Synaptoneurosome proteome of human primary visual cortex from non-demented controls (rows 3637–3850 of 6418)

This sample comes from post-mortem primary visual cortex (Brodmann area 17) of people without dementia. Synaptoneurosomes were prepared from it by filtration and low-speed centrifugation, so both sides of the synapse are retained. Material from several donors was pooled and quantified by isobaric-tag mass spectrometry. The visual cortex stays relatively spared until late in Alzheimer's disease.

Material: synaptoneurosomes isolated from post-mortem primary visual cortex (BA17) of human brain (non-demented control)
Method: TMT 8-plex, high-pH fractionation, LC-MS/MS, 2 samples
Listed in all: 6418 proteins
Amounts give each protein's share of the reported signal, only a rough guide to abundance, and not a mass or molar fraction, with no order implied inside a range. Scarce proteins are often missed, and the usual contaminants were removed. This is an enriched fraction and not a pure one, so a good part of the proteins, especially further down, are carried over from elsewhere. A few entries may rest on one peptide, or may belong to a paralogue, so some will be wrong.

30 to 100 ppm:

| Gene | Protein name |
| --- | --- |
| ABCF3 | ATP-binding cassette sub-family F member 3 |
| ACBD3 | Golgi resident protein GCP60 |
| ACOT8 | Acyl-coenzyme A thioesterase 8 |
| ACOX3 | Peroxisomal acyl-coenzyme A oxidase 3 |
| ACTL6B | Actin-like protein 6B |
| ADA | Adenosine deaminase |
| ADAM11 | Disintegrin and metalloproteinase domain-containing protein 11 |
| ADSL | Adenylosuccinate lyase |
| AFTPH | Aftiphilin |
| AMT | Aminomethyltransferase, mitochondrial |
| ANKH | Mineralization regulator ANKH |
| ANP32B | Acidic leucine-rich nuclear phosphoprotein 32 family member B |
| AP3S2 | AP-3 complex subunit sigma-2 |
| APBA2 | Amyloid-beta A4 precursor protein-binding family A member 2 |
| ART3 | Ecto-ADP-ribosyltransferase 3 |
| ASNS | Asparagine synthetase [glutamine-hydrolyzing] |
| ASPHD2 | Aspartate beta-hydroxylase domain-containing protein 2 |
| ATP5B | ATP synthase subunit beta, mitochondrial |
| AUP1 | Lipid droplet-regulating VLDL assembly factor AUP1 |
| B4DZZ8 | cDNA FLJ52943, highly similar to Zinc transporter SLC39A7 |
| BIRC2 | Baculoviral IAP repeat-containing protein 2 |
| BIRC6 | Dual E2 ubiquitin-conjugating enzyme/E3 ubiquitin-protein ligase BIRC6 |
| BSDC1 | BSD domain-containing protein 1 |
| BTN2A1 | Butyrophilin subfamily 2 member A1 |
| C17orf75 | Protein Njmu-R1 |
| C2CD4C | C2 calcium-dependent domain-containing protein 4C |
| C2orf88 | Small membrane A-kinase anchor protein |
| C9orf72 | Guanine nucleotide exchange factor C9orf72 |
| CCDC43 | Coiled-coil domain-containing protein 43 |
| CCDC88C | Protein Daple |
| CHMP4A | Charged multivesicular body protein 4a |
| CLCN6 | H(+)/Cl(-) exchange transporter 6 |
| CNOT3 | CCR4-NOT transcription complex subunit 3 |
| CNR1 | Cannabinoid receptor 1 |
| COA1 | Cytochrome c oxidase assembly factor 1 homolog |
| COG4 | Conserved oligomeric Golgi complex subunit 4 |
| COG7 | Conserved oligomeric Golgi complex subunit 7 |
| COQ7 | NADPH-dependent 3-demethoxyubiquinone 3-hydroxylase, mitochondrial |
| CORO6 | Coronin-6 |
| CRYL1 | Lambda-crystallin homolog |
| CUL4A | Cullin-4A |
| CUL7 | Cullin-7 |
| CYP27A1 | Sterol 26-hydroxylase, mitochondrial |
| DDRGK1 | DDRGK domain-containing protein 1 |
| DHRS7B | Dehydrogenase/reductase SDR family member 7B |
| DKK3 | Dickkopf-related protein 3 |
| EFL1 | Elongation factor-like GTPase 1 |
| EMC7 | Endoplasmic reticulum membrane protein complex subunit 7 |
| EMC8 | ER membrane protein complex subunit 8 |
| F8W031 | DUF3456 domain-containing protein |
| FAM234B | Protein FAM234B |
| FAU | Ubiquitin-like FUBI-ribosomal protein eS30 fusion protein |
| FGFR3 | Fibroblast growth factor receptor 3 |
| FHL2 | Four and a half LIM domains protein 2 |
| FUBP3 | Far upstream element-binding protein 3 |
| FXYD1 | Phospholemman |
| GADD45GIP1 | Large ribosomal subunit protein mL64 |
| GATC | Glutamyl-tRNA(Gln) amidotransferase subunit C, mitochondrial |
| GGA2 | ADP-ribosylation factor-binding protein GGA2 |
| GGH | Gamma-glutamyl hydrolase |
| GGPS1 | Geranylgeranyl pyrophosphate synthase |
| GOLPH3 | Golgi phosphoprotein 3 |
| GPRASP2 | G-protein coupled receptor-associated sorting protein 2 |
| GRIP1 | Glutamate receptor-interacting protein 1 |
| GRK6 | G protein-coupled receptor kinase 6 |
| GTPBP10 | GTP-binding protein 10 |
| H2AC21 | Histone H2A type 2-B |
| HDAC2 | Histone deacetylase 2 |
| HDGFL2 | Hepatoma-derived growth factor-related protein 2 |
| HEXA | Beta-hexosaminidase subunit alpha |
| HIF1AN | Hypoxia-inducible factor 1-alpha inhibitor |
| HINT2 | Adenosine 5'-monophosphoramidase HINT2 |
| HOMER3 | Homer protein homolog 3 |
| HSPBP1 | Hsp70-binding protein 1 |
| IDI1/IDI2 | Isopentenyl-diphosphate Delta-isomerase 1 |
| IGHM | Immunoglobulin heavy constant mu |
| ISLR2 | Immunoglobulin superfamily containing leucine-rich repeat protein 2 |
| ISOC1 | Isochorismatase domain-containing protein 1 |
| KBTBD2 | Kelch repeat and BTB domain-containing protein 2 |
| KCNJ4 | Inward rectifier potassium channel 4 |
| KCTD4 | BTB/POZ domain-containing protein KCTD4 |
| KIAA1671 | Uncharacterized protein KIAA1671 |
| KIDINS220 | Kinase D-interacting substrate of 220 kDa |
| KIF21B | Kinesin-like protein KIF21B |
| KLHL11 | Kelch-like protein 11 |
| LCP1 | Plastin-2 |
| LGALS8 | Galectin-8 |
| LIPA | Lysosomal acid lipase/cholesteryl ester hydrolase |
| LRFN2 | Leucine-rich repeat and fibronectin type-III domain-containing protein 2 |
| LSM14B | Protein LSM14 homolog B |
| LSM4 | U6 snRNA-associated Sm-like protein LSm4 |
| LSM6 | U6 snRNA-associated Sm-like protein LSm6 |
| LYN | Tyrosine-protein kinase Lyn |
| LYRM9 | LYR motif-containing protein 9 |
| MACROD2 | ADP-ribose glycohydrolase MACROD2 |
| MAN2C1 | Alpha-mannosidase 2C1 |
| MAP4K2 | Mitogen-activated protein kinase kinase kinase kinase 2 |
| METTL13 | eEF1A lysine and N-terminal methyltransferase |
| MGST1 | Microsomal glutathione S-transferase 1 |
| MRPL19 | Large ribosomal subunit protein bL19m |
| MRPL3 | Large ribosomal subunit protein uL3m |
| MRPL43 | Large ribosomal subunit protein mL43 |
| MRPL53 | Large ribosomal subunit protein mL53 |
| MRPS18A | Large ribosomal subunit protein mL66 |
| MRPS34 | Small ribosomal subunit protein mS34 |
| MTCL2 | Microtubule cross-linking factor 2 |
| MTR | Methionine synthase |
| MTUS2 | Microtubule-associated tumor suppressor candidate 2 |
| MYO9B | Unconventional myosin-IXb |
| NACA | Nascent polypeptide-associated complex subunit alpha |
| NECTIN2 | Nectin-2 |
| NIBAN2 | Protein Niban 2 |
| NOL3 | Nucleolar protein 3 |
| NOLC1 | Nucleolar and coiled-body phosphoprotein 1 |
| NT5C | 5'(3')-deoxyribonucleotidase, cytosolic type |
| NUP93 | Nuclear pore complex protein Nup93 |
| NUTF2 | Nuclear transport factor 2 |
| OGFR | Opioid growth factor receptor |
| OXA1L | Mitochondrial inner membrane protein OXA1L |
| PAG1 | Phosphoprotein associated with glycosphingolipid-enriched microdomains 1 |
| PAK5 | Serine/threonine-protein kinase PAK 5 |
| PCNP | PEST proteolytic signal-containing nuclear protein |
| PEAK1 | Inactive tyrosine-protein kinase PEAK1 |
| PFDN6 | Prefoldin subunit 6 |
| PGBD5 | PiggyBac transposable element-derived protein 5 |
| PHAF1 | Phagosome assembly factor 1 |
| PHYH | Phytanoyl-CoA dioxygenase, peroxisomal |
| PIP4P1 | Type 1 phosphatidylinositol 4,5-bisphosphate 4-phosphatase |
| PIP4P2 | Type 2 phosphatidylinositol 4,5-bisphosphate 4-phosphatase |
| PKN1 | Serine/threonine-protein kinase N1 |
| PLGRKT | Plasminogen receptor (KT) |
| PLXNB3 | Plexin-B3 |
| PNKD | Probable thioesterase PNKD |
| PNMA2 | Paraneoplastic antigen Ma2 |
| PON2 | Serum paraoxonase/arylesterase 2 |
| PORCN | Protein-serine O-palmitoleoyltransferase porcupine |
| PPIH | Peptidyl-prolyl cis-trans isomerase H |
| PPTC7 | Protein phosphatase PTC7 homolog |
| PRDX4 | Peroxiredoxin-4 |
| PRPS2 | Ribose-phosphate pyrophosphokinase 2 |
| PUS1 | Pseudouridylate synthase 1 homolog |
| RAB33B | Ras-related protein Rab-33B |
| RAB39A | Ras-related protein Rab-39A |
| RAB3IP | Rab-3A-interacting protein |
| RAP2C | Ras-related protein Rap-2c |
| RBM8A | RNA-binding protein 8A |
| RETREG2 | Reticulophagy regulator 2 |
| REXO2 | Oligoribonuclease, mitochondrial |
| RNF170 | E3 ubiquitin-protein ligase RNF170 |
| RNF31 | E3 ubiquitin-protein ligase RNF31 |
| RPLP1 | Large ribosomal subunit protein P1 |
| RPS21 | Small ribosomal subunit protein eS21 |
| RPS27/RPS27L | Small ribosomal subunit protein eS27 |
| RWDD1 | RWD domain-containing protein 1 |
| S100A16 | Protein S100-A16 |
| S100A9 | Protein S100-A9 |
| S100B | Protein S100-B |
| SAP18 | Histone deacetylase complex subunit SAP18 |
| SASH1/SAMSN1 | SAM and SH3 domain-containing protein 1 |
| SCFD2 | Sec1 family domain-containing protein 2 |
| SCN1B | Sodium channel regulatory subunit beta-1 |
| SDSL | Serine dehydratase-like |
| SETD7 | Histone-lysine N-methyltransferase SETD7 |
| SGCD | Delta-sarcoglycan |
| SHMT1 | Serine hydroxymethyltransferase, cytosolic |
| SIRT3 | NAD-dependent protein deacetylase sirtuin-3, mitochondrial |
| SLC15A2 | Solute carrier family 15 member 2 |
| SLC16A7 | Monocarboxylate transporter 2 |
| SLC25A19 | Mitochondrial thiamine pyrophosphate carrier |
| SLC38A2 | Sodium-coupled neutral amino acid symporter 2 |
| SLC45A4 | Solute carrier family 45 member 4 |
| SLC4A8 | Electroneutral sodium bicarbonate exchanger 1 |
| SLC6A15 | Sodium-dependent neutral amino acid transporter B(0)AT2 |
| SNRPN | Small nuclear ribonucleoprotein-associated protein N |
| SNX17 | Sorting nexin-17 |
| SPOCK1 | Testican-1 |
| SPOCK2 | Testican-2 |
| SPOCK3 | Testican-3 |
| SPTLC2 | Serine palmitoyltransferase 2 |
| SRSF7 | Serine/arginine-rich splicing factor 7 |
| SSH1 | Protein phosphatase Slingshot homolog 1 |
| STARD13 | StAR-related lipid transfer protein 13 |
| STK11 | Serine/threonine-protein kinase STK11 |
| STUM | Protein stum homolog |
| STX10 | Syntaxin-10 |
| STX8 | Syntaxin-8 |
| SULT4A1 | Sulfotransferase 4A1 |
| SYPL1 | Synaptophysin-like protein 1 |
| TFE3 | Transcription factor E3 |
| TGOLN2 | Trans-Golgi network integral membrane protein 2 |
| THEMIS | Protein THEMIS |
| TM9SF2 | Transmembrane 9 superfamily member 2 |
| TMCC3 | Transmembrane and coiled-coil domain protein 3 |
| TMEFF1 | Tomoregulin-1 |
| TMEM109 | Voltage-gated monoatomic cation channel TMEM109 |
| TMEM121B | Transmembrane protein 121B |
| TMEM143 | Transmembrane protein 143 |
| TMEM167A | Protein kish-A |
| TMEM63C | Osmosensitive cation channel TMEM63C |
| TMEM68 | DGAT1/2-independent enzyme synthesizing storage lipids |
| TMX2 | Thioredoxin-related transmembrane protein 2 |
| TRMT112 | Multifunctional methyltransferase subunit TRM112-like protein |
| TSC22D4 | TSC22 domain family protein 4 |
| TTC9C | Tetratricopeptide repeat protein 9C |
| TYK2 | Non-receptor tyrosine-protein kinase TYK2 |
| UBFD1 | Ubiquitin domain-containing protein UBFD1 |
| UBQLN2 | Ubiquilin-2 |
| UNK | RING finger protein unkempt homolog |
| VAMP7 | Vesicle-associated membrane protein 7 |
| VTN | Vitronectin |
| WWOX | WW domain-containing oxidoreductase |
| XIAP | E3 ubiquitin-protein ligase XIAP |
| ZFYVE19 | Abscission/NoCut checkpoint regulator |
| ZFYVE21 | Zinc finger FYVE domain-containing protein 21 |